**Fcp1 RNA polymerase II subunit A C-terminal domain phosphatase in Drosophila melanogaster**

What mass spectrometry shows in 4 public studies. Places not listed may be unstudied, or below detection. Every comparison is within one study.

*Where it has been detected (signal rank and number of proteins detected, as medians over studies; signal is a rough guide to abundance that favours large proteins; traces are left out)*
* S2R+ cells: rank 1900 of 4200 (1 study)
* head: rank 3100 of 5800 (2 studies, 2700 to 3500)
* testis: rank 3300 of 5700 (1 study)